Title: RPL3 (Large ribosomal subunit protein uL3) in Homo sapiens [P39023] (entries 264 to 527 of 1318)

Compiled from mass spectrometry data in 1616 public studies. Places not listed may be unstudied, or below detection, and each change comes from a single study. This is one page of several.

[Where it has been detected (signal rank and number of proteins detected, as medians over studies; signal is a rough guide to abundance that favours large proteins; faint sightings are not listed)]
* DKFZ-BT40 cells: #170 of 5600 (1 study)
* MRC-5 cells (Homo sapiens with Simian adenovirus Y25 with Severe acute respiratory syndrome coronavirus 2): #170 of 5900 (1 study)
* bone marrow-derived mesenchymal stromal cells: #57 of 650 (1 study)
* induced regulatory T cells: #130 of 3500 (1 study)
* Huh7 xenograft tumor (Homo sapiens with Mus musculus): #150 of 4400 (1 study)
* ovarian clear cell carcinoma cells: #180 of 6100 (1 study)
* SW620 cells: #160 of 5000 (6 studies, 110 to 180)
* MUTZ-3 cells: #150 of 4200 (1 study)
* H226 cells: #130 of 3100 (1 study)
* aortic endothelial cells: #180 of 6100 (2 studies, 86 to 270)
* A549 cells (Homo sapiens with Influenza B virus): #170 of 5300 (1 study)
* OV81.2 cells: #190 of 7200 (1 study)
* BxPC-3 cells: #120 of 2800 (4 studies, 110 to 190)
* organotypic epidermis: #190 of 6700 (1 study)
* brainstem organoids: #130 of 3000 (1 study)
* NCI-H1650 cells: #130 of 3300 (1 study)
* K029A cells: #190 of 6600 (1 study)
* ovarian carcinoma: #150 of 4400 (1 study)
* microglia: #200 of 7200 (1 study)
* OMM2.3 cells: #130 of 3300 (1 study)
* HK-2 cells (Homo sapiens with Severe acute respiratory syndrome coronavirus 2): #150 of 4300 (1 study)
* mature monocyte-derived dendritic cells (Homo sapiens with human herpesvirus 2): #140 of 3800 (1 study)
* N/TERT-1 keratinocytes: #190 of 6900 (1 study)
* SU-DIPGXIII cells: #120 of 2600 (1 study)
* Calu-3 cells: #200 of 7400 (2 studies, 160 to 240)
* MCF10A cells: #140 of 3400 (11 studies, middle half 120 to 180)
* iPSC-derived neuronal cells: #200 of 7600 (1 study)
* A549 cells (Homo sapiens with Severe acute respiratory syndrome coronavirus 2): #150 of 4100 (4 studies, 130 to 220)
* ARPE-19 cells: #190 of 6600 (2 studies, 150 to 230)
* fibroblasts (Homo sapiens with Murine respirovirus): #200 of 7300 (1 study)
* osteosarcoma cells: #200 of 7100 (1 study)
* CD4+CCR6+ T cells: #170 of 5000 (1 study)
* meibomian gland carcinoma cells: #140 of 3800 (1 study)
* 2102Ep cells: #140 of 3200 (1 study)
* HFF-1 cells (Homo sapiens with Human betaherpesvirus 5): #170 of 5100 (1 study)
* HL-60 cells: #160 of 4600 (6 studies, 74 to 420)
* JSQ-3 cells: #140 of 3300 (1 study)
* A549-hACE2 cells (Homo sapiens with Severe acute respiratory syndrome coronavirus 2): #200 of 6700 (1 study)
* OVSAHO cells: #170 of 5000 (1 study)
* THP-1 cells: #160 of 4600 (18 studies, middle half 120 to 260)
* mesangial cells: #200 of 6800 (1 study)
* myoblasts (Homo sapiens with Zika virus): #140 of 3300 (1 study)
* H1688 cells: #110 of 2200 (1 study)
* PC-3 and PC-3M cells: #120 of 2600 (1 study)
* H460 cells: #170 of 4800 (2 studies, 160 to 180)
* AMO-1 cells: #150 of 3900 (2 studies, 49 to 260)
* urothelial tumor cells: #150 of 3700 (1 study)
* embryo: #85 of 1200 (1 study)
* RD cells: #220 of 7700 (2 studies, 97 to 340)
* A549-ACE2 cells (Homo sapiens with Severe acute respiratory syndrome-related coronavirus): #190 of 5700 (1 study)
* A549-hACE2 cells: #200 of 6700 (1 study)
* iPSC-derived retinal pigment epithelium: #220 of 7600 (1 study)
* SK-MEL-239 cells: #170 of 4700 (1 study)
* H1299 cells: #210 of 7300 (3 studies, 180 to 300)
* H4 neuroglioma cells: #150 of 3500 (1 study)
* HPAF-II cells: #160 of 3800 (2 studies, 100 to 210)
* HPAC cells: #160 of 4300 (2 studies, 110 to 220)
* HepG2 cells: #190 of 5700 (22 studies, middle half 150 to 330)
* 143B cells: #170 of 4500 (1 study)
* BT-549 cells: #190 of 5900 (4 studies, 85 to 740)
* MOLT-4 cells: #190 of 5600 (2 studies, 150 to 230)
* K562 cells: #200 of 5900 (23 studies, middle half 130 to 250)
* kidney endothelial cells: #240 of 8500 (1 study)
* dermal lymphatic endothelial cells: #170 of 4600 (1 study)
* brain endothelial cells: #240 of 8500 (1 study)
* SCC13 cells: #170 of 4400 (1 study)
* glioblastoma stem cells: #140 of 2900 (2 studies, 73 to 210)
* LNCaP-abl cells: #110 of 1900 (1 study)
* PL45 cells: #130 of 2500 (1 study)
* UPMD2 cells: #150 of 3200 (1 study)
* C1R cells: #120 of 2200 (1 study)
* IMR-90 cells: #220 of 7500 (1 study)
* HMC3 cells: #230 of 8100 (2 studies, 220 to 250)
* SW480 and SW620 cells: #160 of 3700 (1 study)
* HaCaT cells: #130 of 2300 (10 studies, middle half 82 to 220)
* NUGC-4 cells: #130 of 2300 (1 study)
* OE19 cells: #150 of 3200 (1 study)
* BPH1 cells: #100 of 1600 (1 study)
* skin tumor: #210 of 6500 (1 study)
* skin fibroblasts: #170 of 4100 (9 studies, middle half 110 to 200)
* HBEC3-KT cells: #180 of 4600 (1 study)
* stem cell-derived cardiomyocyte aggregates: #170 of 4000 (1 study)
* U2OS cells: #190 of 5200 (18 studies, middle half 130 to 280)
* nasal epithelium ALI culture (Homo sapiens with Severe acute respiratory syndrome coronavirus 2): #170 of 4300 (1 study)
* melanoma: #230 of 7300 (3 studies, 140 to 380)
* head and neck squamous cell carcinoma tumor: #260 of 9200 (1 study)
* ovarian tumor: #230 of 7300 (3 studies, 150 to 380)
* MCF7 cells: #180 of 4200 (37 studies, middle half 140 to 260)
* OVCAR-8 cells: #210 of 6000 (3 studies, 200 to 280)
* umbilical vein endothelial cells: #170 of 4100 (6 studies, 57 to 520)
* MOLM-13 cells: #190 of 4800 (4 studies, 79 to 210)
* Burkitt lymphoma tumor: #190 of 4900 (1 study)
* thymus: #150 of 3100 (1 study)
* LS174T cells: #190 of 4700 (2 studies, 100 to 270)
* 451Lu cells: #170 of 4000 (1 study)
* acute myeloid leukemia cells: #180 of 4300 (1 study)
* brain organoids (Homo sapiens with Oropouche virus): #200 of 5200 (1 study)
* KYSE-270 cells: #250 of 8300 (1 study)
* tumor: #220 of 6200 (1 study)
* cerebral organoids: #210 of 5700 (8 studies, middle half 170 to 290)
* iPSC-derived podocytes: #160 of 3400 (1 study)
* pancreatic neuroendocrine neoplasm: #230 of 7000 (1 study)
* NCH82 cells: #140 of 2600 (1 study)
* iPSC-derived midbrain progenitor cells: #230 of 6700 (1 study)
* Ewing sarcoma xenograft tumors (Homo sapiens with Mus musculus): #210 of 5600 (1 study)
* RMG-1 cells: #140 of 2500 (1 study)
* H1944 cells: #140 of 2700 (1 study)
* SK-HEP-1 cells: #170 of 3600 (1 study)
* bone marrow mesenchymal progenitor cells: #170 of 3500 (1 study)
* choroid plexus organoids: #220 of 6300 (1 study)
* SW1463 cells: #260 of 8600 (1 study)
* DU145 cells: #220 of 6200 (2 studies, 140 to 300)
* ascending colon: #140 of 2300 (1 study)
* NT2-D1 cells: #200 of 4800 (1 study)
* HMEC-1 cells: #160 of 3300 (1 study)
* bone marrow mesenchymal stem cells: #180 of 4000 (3 studies, 95 to 320)
* nasal epithelium ALI culture: #190 of 4300 (1 study)
* PNT1A cells: #210 of 5300 (1 study)
* cancer-associated fibroblasts: #240 of 6700 (2 studies, 210 to 260)
* Huh1 cells: #220 of 5900 (2 studies, 200 to 240)
* medulloblastoma tumor: #260 of 8300 (1 study)
* TIG-3 cells: #240 of 6700 (1 study)
* bone marrow reticulocytes: #120 of 1700 (1 study)
* lung endothelial cells: #270 of 8500 (1 study)
* OE33 cells: #200 of 4600 (2 studies, 94 to 300)
* blood outgrowth endothelial cells: #270 of 8300 (1 study)
* memory T cells: #220 of 5500 (1 study)
* CFPAC-1 cells: #140 of 2300 (1 study)
* iPSC-derived neural cells: #270 of 8300 (1 study)
* RC-K8 cells: #260 of 7800 (1 study)
* HCCLM3 cells: #230 of 5800 (1 study)
* endothelial colony forming cells: #270 of 8300 (1 study)
* spleen: #170 of 3200 (1 study)
* SK-N-BE(2)-C cells: #200 of 4700 (1 study)
* OVCAR-3 cells: #260 of 7300 (3 studies, 160 to 350)
* Panc 10.05 cells: #220 of 5500 (1 study)
* KURAMOCHI cells: #210 of 5100 (1 study)
* colorectal adenoma: #220 of 5200 (2 studies, 120 to 310)
* pluripotent stem cell-derived neurons: #190 of 4100 (1 study)
* cervical squamous cell carcinoma cells: #240 of 6300 (1 study)
* Huh7 cells (Homo sapiens with Zika virus): #130 of 1800 (1 study)
* MKN45 cells: #150 of 2400 (1 study)
* proximal tubular epithelial cells: #240 of 6400 (1 study)
* OV231 cells: #260 of 7200 (1 study)
* iPSC-derived astrocytes: #250 of 6800 (4 studies, 150 to 490)
* rectal cancer: #200 of 4000 (1 study)
* B-ALL cells: #130 of 1800 (1 study)
* mature monocyte-derived dendritic cells (Homo sapiens with human herpesvirus 1): #190 of 3800 (1 study)
* JHOC-5 cells: #260 of 6900 (2 studies, 160 to 360)
* mature monocyte-derived dendritic cells: #190 of 3800 (1 study)
* stem cell-derived islets: #210 of 4700 (1 study)
* liver endothelial cells: #290 of 8400 (1 study)
* distal colon: #120 of 1600 (1 study)
* SUIT-2.028 cells: #130 of 1700 (1 study)
* differentiated neural progenitor cells: #240 of 5900 (1 study)
* cortical organoids: #220 of 4900 (4 studies, 150 to 540)
* MO3.13 cells: #140 of 1800 (4 studies, 73 to 340)
* Patu-T cells: #170 of 2800 (1 study)
* HFF-1 cells: #220 of 4700 (4 studies, 130 to 320)
* Huh7 cells (Homo sapiens with Poliovirus): #140 of 1800 (1 study)
* LN-18 cells: #150 of 2300 (1 study)
* LM3 cells: #230 of 5300 (1 study)
* olfactory neuroepithelial cells: #180 of 2900 (1 study)
* MKL-1 cells (Homo sapiens with Merkel cell polyomavirus): #200 of 3900 (1 study)
* keratinocytes: #200 of 4000 (5 studies, 55 to 690)
* triple-negative breast cancer cells: #160 of 2300 (1 study)
* CD4+ T cells: #230 of 5200 (4 studies, 58 to 300)
* iPSC-derived neurons: #270 of 6800 (6 studies, 82 to 650)
* podocytes: #170 of 2700 (2 studies, 130 to 210)
* cardiac microtissue: #190 of 3300 (1 study)
* bone marrow leukemic blasts: #150 of 2200 (1 study)
* lymphoblastoid cells: #200 of 3600 (2 studies, 130 to 260)
* AGS cells: #240 of 5300 (3 studies, 210 to 320)
* MSTO-211H spheroids: #63 of 360 (1 study)
* OECM-1 cells: #270 of 6700 (1 study)
* monocyte-derived mature dendritic cells: #210 of 3900 (1 study)
* HFFF-TERT fibroblasts (Homo sapiens with human cytomegalovirus): #250 of 5800 (1 study)
* MRC-5 cells: #200 of 3500 (3 studies, 67 to 200)
* T2 cells: #230 of 4700 (1 study)
* Hs 766T cells: #170 of 2700 (1 study)
* THP-1 macrophages: #230 of 4800 (10 studies, middle half 150 to 300)
* AML cells: #260 of 5800 (4 studies, 150 to 560)
* HEL cells: #250 of 5500 (1 study)
* BT-20 cells: #260 of 6000 (2 studies, 250 to 270)
* OMM2.5 cells: #200 of 3400 (1 study)
* HUVEC-CS cells: #260 of 5900 (1 study)
* lentoid bodies: #320 of 8700 (1 study)
* proximal colon: #130 of 1600 (1 study)
* brain microvascular endothelial cells: #240 of 4900 (5 studies, 180 to 400)
* SCC61 cells: #200 of 3300 (1 study)
* maternal-fetal contact region: #120 of 1200 (1 study)
* lung adenocarcinoma cells: #260 of 5600 (3 studies, 200 to 690)
* cardiac endothelial cells: #310 of 8400 (1 study)
* Huh7 cells (Homo sapiens with Dengue virus): #150 of 1800 (1 study)
* myoblasts: #180 of 2700 (2 studies, 140 to 220)
* CuFi-5 cells: #210 of 3700 (1 study)
* bladder cancer cell lines: #240 of 4900 (1 study)
* MKN cells: #160 of 2200 (1 study)
* PC-3 cells: #260 of 5800 (10 studies, middle half 180 to 310)
* T cells: #220 of 3700 (7 studies, 76 to 1000)
* Expi293F cells: #200 of 3400 (1 study)
* placental villi (Homo sapiens with Zika virus): #200 of 3200 (1 study)
* blastocyst: #270 of 5800 (1 study)
* pancreatic tumor: #310 of 7600 (3 studies, 100 to 870)
* mobilized peripheral blood CD34+ cells: #320 of 8300 (1 study)
* urothelial tumoroids: #220 of 3800 (1 study)
* Caco-2 cells: #240 of 4500 (7 studies, 94 to 470)
* intestinal epithelial cell monolayers: #260 of 5500 (1 study)
* LNCaP cells: #250 of 5000 (8 studies, middle half 140 to 280)
* coronary artery endothelial cells: #220 of 3900 (4 studies, 140 to 440)
* NB1 cells: #330 of 8300 (2 studies, 290 to 360)
* placental villi: #200 of 3200 (1 study)
* SW1990 cells: #300 of 7000 (1 study)
* gingival fibroblasts (Homo sapiens with Human alphaherpesvirus 1): #260 of 5200 (1 study)
* cartilage chondrocytes: #200 of 3100 (1 study)
* WaGa cells (Homo sapiens with Merkel cell polyomavirus): #230 of 4200 (1 study)
* SK-OV-3 cells: #230 of 3900 (5 studies, 140 to 910)
* iPSC-derived endothelial cells: #300 of 6700 (1 study)
* pancreatic stellate cells: #190 of 2600 (2 studies, 88 to 280)
* epidermis: #160 of 1900 (5 studies, 92 to 390)
* T24 cells: #240 of 4400 (4 studies, 140 to 350)
* neural stem cell spheroids: #190 of 2600 (1 study)
* AsPC-1 cells: #230 of 4000 (3 studies, 220 to 280)
* HGEK-16 gingival keratinocytes (Homo sapiens with Aggregatibacter aphrophilus): #210 of 3300 (1 study)
* dermal fibroblasts: #270 of 5300 (10 studies, middle half 140 to 340)
* CD8+ CAR-T cells: #300 of 6400 (1 study)
* CaOV3 cells: #260 of 5000 (1 study)
* HD-MB03 cells: #250 of 4300 (2 studies, 210 to 280)
* pancreatic duct-like organoids: #270 of 5200 (2 studies, 180 to 360)
* MDA-MB-415 cells: #240 of 4000 (1 study)
* stratum corneum: #220 of 3500 (1 study)
* BT12 cells: #180 of 2400 (1 study)
* NCI-H660 cells: #360 of 9500 (1 study)
* H4 cells: #270 of 5100 (1 study)
* retinal pigment epithelium: #320 of 7100 (1 study)
* iPSC-derived cardiomyocytes: #260 of 4600 (8 studies, middle half 230 to 350)
* EA.hy926 cells: #340 of 7900 (2 studies, 280 to 390)
* NCI-H23 cells: #280 of 5400 (2 studies, 190 to 370)
* CD8+ T cell clones: #200 of 2800 (1 study)
* intermediate monocytes: #240 of 4100 (1 study)
* low-density neutrophils: #220 of 3200 (1 study)
* HGEK-16 gingival keratinocytes (Homo sapiens with Aggregatibacter actinomycetemcomitans): #220 of 3300 (1 study)
* neural progenitor cells: #240 of 4000 (6 studies, 78 to 980)
* SCC-25 cells: #220 of 3300 (1 study)
* naive pluripotent stem cells: #250 of 4300 (1 study)
* exocrine pancreas parenchyma: #190 of 2500 (1 study)
* WPMY-1 cells: #220 of 3100 (1 study)
* 92-1 cells: #210 of 2900 (1 study)
* monocytes (Homo sapiens with Zika virus): #210 of 2800 (1 study)
* CD4+ CAR-T cells: #280 of 5100 (1 study)
* articular chondrocytes: #250 of 4000 (2 studies, 150 to 340)
* DKFZ-BT66 cells: #300 of 5700 (1 study)
* HGEK-16 gingival keratinocytes (Homo sapiens with Aggregatibacter aphrophilus with Aggregatibacter actinomycetemcomitans): #230 of 3300 (1 study)
* bone marrow stromal cells: #210 of 2800 (2 studies, 160 to 260)
* C3A cells: #230 of 3400 (1 study)
* myotubes: #200 of 2500 (3 studies, 100 to 320)
* prostate tumor orthograft (Homo sapiens with Mus musculus): #220 of 3000 (1 study)
* liver microtissues: #140 of 1300 (1 study)
* leukemic stem/progenitor cells: #350 of 7800 (1 study)
* Hs 578T cells: #300 of 5600 (2 studies, 160 to 440)
* neurons: #300 of 5800 (1 study)
* monocyte-derived mature dendritic cells (Homo sapiens with Human alphaherpesvirus 2): #250 of 3900 (1 study)
* HFE cells: #160 of 1700 (1 study)
* JJN-3 cells: #370 of 8400 (1 study)